# PE 36:4;O

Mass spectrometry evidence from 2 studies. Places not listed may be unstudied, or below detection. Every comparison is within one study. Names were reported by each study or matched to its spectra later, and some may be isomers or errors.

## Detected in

BT-549 cells (Homo sapiens)  1 study
lung airways (Mus musculus)  1 study

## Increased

human BT-549 breast cancer cells | eleostearic acid (25 µM, 8 h) vs vehicle, both with non-targeting siRNA | 2.1× (n=3)
human BT-549 breast cancer cells | eleostearic acid (25 µM, 8 h) vs vehicle, both with ACSL1 siRNA | 1.6× (n=3)